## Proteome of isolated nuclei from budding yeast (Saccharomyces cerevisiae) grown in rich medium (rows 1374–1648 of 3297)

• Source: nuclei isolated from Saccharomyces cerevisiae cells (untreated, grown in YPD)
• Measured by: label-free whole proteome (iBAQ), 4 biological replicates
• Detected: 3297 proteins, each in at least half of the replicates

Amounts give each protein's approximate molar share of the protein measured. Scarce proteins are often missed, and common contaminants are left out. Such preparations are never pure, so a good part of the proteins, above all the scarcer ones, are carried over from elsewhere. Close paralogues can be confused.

LAS seventeen-binding protein 1 (LSB1): 62 ppm; Ras-related protein RSR1 (RSR1): 62 ppm; Mitochondrial protein import protein ZIM17 (ZIM17): 62 ppm; Synaptobrevin homolog 2 (SNC2): 62 ppm, seen in 3 of 4; Cyclin-dependent kinases regulatory subunit (CKS1): 62 ppm; DNA-directed RNA polymerase I subunit RPA14 (RPA14): 62 ppm, seen in 3 of 4; Orotate phosphoribosyltransferase 1 (URA5): 62 ppm; Mannan polymerase I complex VAN1 subunit (VAN1): 62 ppm; Succinate dehydrogenase [ubiquinone] cytochrome b small subunit, mitochondrial (SDH4): 62 ppm; Frataxin homolog, mitochondrial (YFH1): 61 ppm; Elongation factor G, mitochondrial (MEF1): 61 ppm; Pentafunctional AROM polypeptide (ARO1): 61 ppm; ADP-ribosylation factor GTPase-activating protein GLO3 (GLO3): 61 ppm; Transcriptional regulatory protein SIN3 (SIN3): 61 ppm; Inositol phosphorylceramide synthase regulatory subunit KEI1 (KEI1): 61 ppm; DNA replication licensing factor MCM2 (MCM2): 61 ppm.
Pre-rRNA-processing protein ESF1 (ESF1): 61 ppm; Coronin-like protein (CRN1): 60 ppm; Uncharacterized protein YMR295C (YMR295C): 60 ppm; Adenine phosphoribosyltransferase 2 (APT2): 60 ppm; GTP:AMP phosphotransferase, mitochondrial (ADK2): 60 ppm; Translocation protein SEC62 (SEC62): 60 ppm; Trafficking protein particle complex subunit BET3 (BET3): 60 ppm; SAGA complex/transcription factor TFIID complex subunit TAF10 (TAF10): 60 ppm; S-(hydroxymethyl)glutathione dehydrogenase (SFA1): 60 ppm; ATP-dependent RNA helicase DOB1 (MTR4): 60 ppm; Protein PTI1 (PTI1): 60 ppm; D-arabinose dehydrogenase [NAD(P)+] heavy chain (ARA1): 60 ppm; Probable mannosyltransferase KTR4 (KTR4): 60 ppm; Exosome complex protein LRP1 (LRP1): 60 ppm; Probable alpha-1,6-mannosyltransferase MNN11 (MNN11): 60 ppm; EKC/KEOPS complex subunit PCC1 (PCC1): 60 ppm.
Protein SMY2 (SMY2): 59 ppm; U3 small nucleolar RNA-associated protein 10 (UTP10): 59 ppm; mRNA-decapping enzyme subunit 1 (DCP1): 59 ppm; Uncharacterized protein YLR179C (YLR179C): 59 ppm; Protein AFG1 (AFG1): 59 ppm; Cytochrome c oxidase assembly protein COX20, mitochondrial (COX20): 59 ppm; Protein ROT1 (ROT1): 59 ppm; Cell wall integrity sensor MID2 (MID2): 59 ppm; Tubulin gamma chain (TUB4): 58 ppm; Nucleoporin NSP1 (NSP1): 58 ppm; THO complex subunit THP2 (THP2): 58 ppm; Ribosome assembly protein 1 (RIA1): 58 ppm; mRNA transport regulator MTR2 (MTR2): 58 ppm; Uncharacterized protein YML108W (YML108W): 58 ppm; Homocitrate synthase, cytosolic isozyme (LYS20): 57 ppm; DNA-directed RNA polymerase III subunit RPC1 (RPO31): 57 ppm.
Prefoldin subunit 4 (GIM3): 57 ppm; Translation initiation factor eIF2 assembly protein (CDC123): 57 ppm; Protein CWH43 (CWH43): 57 ppm; Transcriptional regulator URE2 (URE2): 57 ppm; Chromatin structure-remodeling complex subunit RSC2 (RSC2): 57 ppm; Iron transporter SMF3 (SMF3): 56 ppm; Putative redox protein FMP46, mitochondrial (FMP46): 56 ppm; Ankyrin repeat-containing protein YGL242C (YGL242C): 56 ppm; Protoporphyrinogen oxidase (HEM14): 56 ppm; Phosphoribosylformylglycinamidine synthase (ADE6): 56 ppm; Uncharacterized protein YNR040W (YNR040W): 56 ppm; Acireductone dioxygenase (ADI1): 56 ppm; Carrier protein YMC2, mitochondrial (YMC2): 55 ppm; Dynein light chain 1, cytoplasmic (DYN2): 55 ppm; Small ribosomal subunit protein mS47 (EHD3): 55 ppm; Protein RER1 (RER1): 55 ppm.
Mannan polymerase II complex ANP1 subunit (ANP1): 55 ppm; ISWI one complex protein 4 (IOC4): 55 ppm; Suppressor protein STP22 of temperature-sensitive alpha-factor receptor and arginine permease (STP22): 55 ppm; Protein phosphatase PP2A regulatory subunit A (TPD3): 55 ppm; Mitochondrial fusion and transport protein UGO1 (UGO1): 55 ppm; 2-dehydropantoate 2-reductase (PAN5): 55 ppm; Protein ERP4 (ERP4): 54 ppm; Proteasome subunit beta type-4 (PRE1): 54 ppm; Protein SSO1 (SSO1): 54 ppm; Ribosome biogenesis protein BMS1 (BMS1): 54 ppm; Large ribosomal subunit protein uL3m (MRPL9): 54 ppm; SUMO-conjugating enzyme UBC9 (UBC9): 54 ppm; Signal peptidase complex subunit 1 (SPC1): 53 ppm; Ammonia transport outward protein 3 (ATO3): 53 ppm; Tropomyosin-2 (TPM2): 53 ppm; Protein ATP12, mitochondrial (ATP12): 53 ppm.
Cell wall mannoprotein PIR1 (PIR1): 53 ppm; Endoplasmic reticulum transmembrane protein 3 (YET3): 53 ppm; Fumarate reductase 2 (OSM1): 53 ppm; DNA-directed RNA polymerase III subunit RPC5 (RPC37): 53 ppm; Serine/threonine-protein phosphatase T (PPT1): 52 ppm; m7GpppX diphosphatase (DCS1): 52 ppm; NADH kinase POS5, mitochondrial (POS5): 52 ppm; Protein PET100, mitochondrial (PET100): 52 ppm; Casein kinase II subunit alpha' (CKA2): 52 ppm; Autophagy-related protein 23 (ATG23): 52 ppm, seen in 3 of 4; Eukaryotic translation initiation factor 2A (YGR054W): 52 ppm; mRNA 3'-end-processing protein RNA15 (RNA15): 52 ppm; Quinidine resistance protein 1 (QDR1): 52 ppm; Maintenance of telomere capping protein 1 (MTC1): 51 ppm; General negative regulator of transcription subunit 1 (CDC39): 51 ppm; Importin subunit beta-3 (PSE1): 51 ppm.
rRNA processing protein RCL1 (RCL1): 51 ppm; UDP-N-acetylglucosamine transferase subunit ALG13 (ALG13): 51 ppm; Uncharacterized protein YNL134C (YNL134C): 51 ppm; DASH complex subunit HSK3 (HSK3): 51 ppm; ADP-ribose 1''-phosphate phosphatase (POA1): 51 ppm; Signal recognition particle subunit SRP21 (SRP21): 51 ppm; Large ribosomal subunit protein mL60 (MRPL31): 51 ppm; Coupling of ubiquitin conjugation to ER degradation protein 1 (CUE1): 51 ppm; Cytochrome c oxidase assembly protein COX11, mitochondrial (COX11): 51 ppm; Conserved oligomeric Golgi complex subunit 7 (COG7): 51 ppm; Uncharacterized protein YLR287C (YLR287C): 51 ppm; Tryptophan--tRNA ligase, mitochondrial (MSW1): 51 ppm; F(1)-ATPase inhibitor STF1, mitochondrial (STF1): 51 ppm; tRNA (adenine(58)-N(1))-methyltransferase catalytic subunit TRM61 (GCD14): 51 ppm; Saccharopine dehydrogenase [NAD(+), L-lysine-forming] (LYS1): 51 ppm; Small nuclear ribonucleoprotein Sm D1 (SMD1): 50 ppm.
Chitin synthase 3 complex protein CSI2 (CSI2): 50 ppm; Assembly chaperone of RPL4 (ACL4): 50 ppm; Adenosine kinase (ADO1): 50 ppm; Inner kinetochore subunit NKP2 (NKP2): 50 ppm, seen in 2 of 4; Family of serine hydrolases 3 (FSH3): 50 ppm; GTP-binding protein RHO5 (RHO5): 50 ppm; Altered inheritance of mitochondria protein 18, mitochondrial (AIM18): 50 ppm; Transcriptional regulatory protein UME1 (UME1): 50 ppm; RNA polymerase II-associated protein 1 (PAF1): 50 ppm; tRNA (cytidine(32)/guanosine(34)-2'-O)-methyltransferase (TRM7): 49 ppm; GPI ethanolamine phosphate transferase 1 (MCD4): 49 ppm; ER-localized J domain-containing protein 5 (ERJ5): 49 ppm; Hydroxyacylglutathione hydrolase, cytoplasmic isozyme (GLO2): 49 ppm; Serine/threonine-protein kinase RCK2 (RCK2): 49 ppm; Alpha-1,3-mannosyltransferase MNN1 (MNN1): 49 ppm; Uncharacterized protein YMR074C (YMR074C): 49 ppm.
Acetyl-CoA hydrolase (ACH1): 49 ppm; Kynurenine 3-monooxygenase (BNA4): 49 ppm; Protein SOM1, mitochondrial (SOM1): 49 ppm; DNA-directed RNA polymerase III subunit RPC4 (RPC53): 49 ppm; Protein SRN2 (SRN2): 49 ppm; SWI/SNF complex subunit SWI3 (SWI3): 49 ppm; Ceramide synthase LAC1 (LAC1): 49 ppm; Nucleoporin NUP133 (NUP133): 49 ppm; Pre-rRNA-processing protein IPI3 (IPI3): 49 ppm; Importin beta SMX1 (SXM1): 49 ppm; Heterogeneous nuclear rnp K-like protein 2 (HEK2): 48 ppm; DNA-directed RNA polymerase, mitochondrial (RPO41): 48 ppm; ISWI chromatin-remodeling complex ATPase ISW2 (ISW2): 48 ppm; Ribosome production factor 1 (RPF1): 48 ppm; Multifunctional tryptophan biosynthesis protein (TRP3): 48 ppm; Late secretory pathway protein AVL9 (AVL9): 48 ppm.
U3 small nucleolar RNA-associated protein 18 (UTP18): 48 ppm; Thymidylate synthase (CDC21): 48 ppm; ATP-dependent bile acid permease (YBT1): 48 ppm; Sterol O-acyltransferase 2 (ARE2): 48 ppm; 26S proteasome regulatory subunit RPN3 (RPN3): 48 ppm; 3,4-dihydroxy-2-butanone 4-phosphate synthase (RIB3): 48 ppm; CDC25-like phosphatase YCH1 (YCH1): 48 ppm; Protein disulfide-isomerase EUG1 (EUG1): 48 ppm; Nucleolar protein 9 (NOP9): 48 ppm; [Pyruvate dehydrogenase [acetyl-transferring]]-phosphatase 1, mitochondrial (PTC5): 48 ppm; Protein INO2 (INO2): 48 ppm; t-SNARE VTI1 (VTI1): 48 ppm; Elongator complex protein 5 (IKI1): 47 ppm; Uncharacterized protein YHR127W (YHR127W): 47 ppm; Protein LSM12 (LSM12): 47 ppm; DNA polymerase epsilon subunit C (DPB3): 47 ppm.
GPI mannosyltransferase 2 subunit PGA1 (PGA1): 47 ppm; Low-affinity phosphate transporter PHO91 (PHO91): 47 ppm; Probable 26S proteasome regulatory subunit p28 (NAS6): 47 ppm; Tyrosine-protein phosphatase YVH1 (YVH1): 47 ppm; Large ribosomal subunit protein uL22m (MRPL22): 47 ppm; Protein HMF1 (HMF1): 47 ppm; ATP-dependent RNA helicase DBP8 (DBP8): 47 ppm; U3 small nucleolar RNA-associated protein 21 (UTP21): 47 ppm; Imidazole glycerol phosphate synthase hisHF (HIS7): 47 ppm; Required for respiratory growth protein 9, mitochondrial (RRG9): 47 ppm; Ribosome biogenesis protein NSA1 (NSA1): 46 ppm; Ubiquinone biosynthesis protein COQ9, mitochondrial (COQ9): 46 ppm; LSM complex subunit LSM2 (LSM2): 46 ppm; Nucleoporin POM34 (POM34): 46 ppm; General transcriptional corepressor TUP1 (TUP1): 46 ppm; 25S rRNA (cytosine(2278)-C(5))-methyltransferase (RCM1): 46 ppm.
GTP-binding protein YPT6 (YPT6): 46 ppm; Nuclear polyadenylated RNA-binding protein NAB2 (NAB2): 46 ppm; Inosine-5'-monophosphate dehydrogenase 2 (IMD2): 46 ppm; Protein TMA23 (TMA23): 45 ppm; Alpha-1,3/1,6-mannosyltransferase ALG2 (ALG2): 45 ppm; Oxysterol-binding protein homolog 7 (OSH7): 45 ppm; Transcriptional regulatory protein RXT2 (RXT2): 45 ppm; RNA polymerase I termination factor (NSI1): 45 ppm; Mitochondrial outer membrane protein OM45 (OM45): 45 ppm; Protein SGT1 (SGT1): 45 ppm; ATP-dependent permease MDL2, mitochondrial (MDL2): 45 ppm; DNA-directed RNA polymerase III subunit RPC8 (RPC25): 45 ppm; Tricarboxylate transport protein (CTP1): 45 ppm; Obg-like ATPase homolog (YLF2): 45 ppm; Cytochrome c oxidase assembly factor 1 (COA1): 45 ppm; rRNA methyltransferase 1, mitochondrial (MRM1): 45 ppm.
SWI5-dependent HO expression protein 2 (SHE2): 45 ppm; 6,7-dimethyl-8-ribityllumazine synthase (RIB4): 44 ppm; CUE domain-containing protein CUE4 (CUE4): 44 ppm; Suppressor of yeast profilin deletion (SYP1): 44 ppm; SWI5-dependent HO expression protein 3 (SHE3): 44 ppm; Transcription factor tau 55 kDa subunit (TFC7): 44 ppm; Succinate dehydrogenase assembly factor 1, mitochondrial (SDH6): 44 ppm; Dynamin-like GTPase MGM1, mitochondrial (MGM1): 44 ppm; Probable alpha-1,6-mannosyltransferase MNN10 (MNN10): 44 ppm; DASH complex subunit SPC34 (SPC34): 44 ppm; Choline kinase (CKI1): 44 ppm; Amidophosphoribosyltransferase (ADE4): 44 ppm; U3 small nucleolar RNA-associated protein 22 (UTP22): 44 ppm; Nucleoporin ASM4 (ASM4): 44 ppm; Uncharacterized protein YLR257W (YLR257W): 44 ppm; SNF1 protein kinase subunit beta-3 (GAL83): 43 ppm.
Uncharacterized protein YLR361C-A (YLR361C-A): 43 ppm; Dolichyl-diphosphooligosaccharide--protein glycosyltransferase subunit OST2 (OST2): 43 ppm; Nucleoporin SEH1 (SEH1): 43 ppm; Protein ERP3 (ERP3): 43 ppm; Nucleoporin NUP157 (NUP157): 43 ppm; COMPASS component SDC1 (SDC1): 43 ppm; Protein IFH1 (IFH1): 43 ppm; J-type co-chaperone JAC1, mitochondrial (JAC1): 43 ppm; Heat shock transcription factor (HSF1): 43 ppm; RNA-binding protein RMD9, mitochondrial (RMD9): 43 ppm; Small nuclear ribonucleoprotein Sm D3 (SMD3): 43 ppm; Nucleoporin NUP84 (NUP84): 43 ppm; Large ribosomal subunit protein uL2m (RML2): 43 ppm; Signal recognition particle subunit SRP14 (SRP14): 43 ppm; Transcriptional regulatory protein SDS3 (SDS3): 43 ppm; Peroxiredoxin DOT5 (DOT5): 43 ppm.
Putative ISWI chromatin-remodeling complex subunit YPL216W (YPL216W): 43 ppm; DNA polymerase alpha subunit B (POL12): 43 ppm; Free methionine-R-sulfoxide reductase (YKL069W): 42 ppm; Mitochondrial distribution and morphology protein 35 (MDM35): 42 ppm; tRNA (32-2'-O)-methyltransferase regulator TRM732 (TRM732): 42 ppm; Signal recognition particle subunit SEC65 (SEC65): 42 ppm; Protein DLS1 (DLS1): 42 ppm, seen in 3 of 4; High-affinity glutamine permease (GNP1): 42 ppm; Vacuolar-sorting protein SNF7 (SNF7): 42 ppm; CDP-diacylglycerol--serine O-phosphatidyltransferase (CHO1): 42 ppm; GTP cyclohydrolase-2 (RIB1): 42 ppm; Phosphoribosylglycinamide formyltransferase (ADE8): 42 ppm; DER1-like family member protein 1 (DFM1): 42 ppm; GPN-loop GTPase 3 (GPN3): 42 ppm; Saccharolysin (PRD1): 42 ppm; Uncharacterized peptidase YFR006W (YFR006W): 42 ppm.
General transcription and DNA repair factor IIH subunit TFB5 (TFB5): 42 ppm; UPF0768 protein YBL029C-A (YBL029C-A): 42 ppm; Oxalate--CoA ligase (PCS60): 42 ppm; N-terminal acetyltransferase A complex catalytic subunit ARD1 (ARD1): 41 ppm; Calcium-transporting ATPase 1 (PMR1): 41 ppm; Protein FMP25, mitochondrial (FMP25): 41 ppm; Protein phosphatase 1 regulatory subunit SDS22 (SDS22): 41 ppm; 6-phosphogluconolactonase-like protein 2 (SOL2): 41 ppm; Integral membrane protein SED5 (SED5): 41 ppm; Mannosyltransferase KTR6 (KTR6): 41 ppm; Calcium-binding protein NCS-1 (FRQ1): 41 ppm; LSM1-LSM7 complex subunit LSM1 (LSM1): 41 ppm; DNA primase small subunit (PRI1): 41 ppm; Mitochondrial metal transporter 1 (MMT1): 41 ppm; Metal resistance protein YCF1 (YCF1): 41 ppm; Regulatory protein SWI6 (SWI6): 41 ppm.
CCA tRNA nucleotidyltransferase, mitochondrial (CCA1): 41 ppm; Nucleolar complex protein 4 (NOC4): 41 ppm; Flap endonuclease 1 (RAD27): 41 ppm; Altered inheritance of mitochondria protein 19, mitochondrial (AIM19): 41 ppm; General negative regulator of transcription subunit 3 (NOT3): 40 ppm; Uncharacterized protein YLR363W-A (YLR363W-A): 40 ppm, seen in 3 of 4; Retrograde regulation protein 1 (RTG1): 40 ppm; Coatomer subunit alpha (COP1): 40 ppm; Choline-phosphate cytidylyltransferase (PCT1): 40 ppm; Glutamate 5-kinase (PRO1): 40 ppm; Transcription factor TFIIIB component B'' (BDP1): 40 ppm; Probable di- and tripeptidase DUG2 (DUG2): 40 ppm; Nicotinate phosphoribosyltransferase (NPT1): 40 ppm; Mannosyl-oligosaccharide glucosidase (CWH41): 40 ppm; Lysophosphatidic acid:oleoyl-CoA acyltransferase 1 (LOA1): 40 ppm; Methionine aminopeptidase 2 (MAP2): 40 ppm.
Uncharacterized mitochondrial outer membrane protein YPR098C (YPR098C): 40 ppm; Small nuclear ribonucleoprotein Sm D2 (SMD2): 40 ppm; Partitioning protein REP1 (REP1): 40 ppm.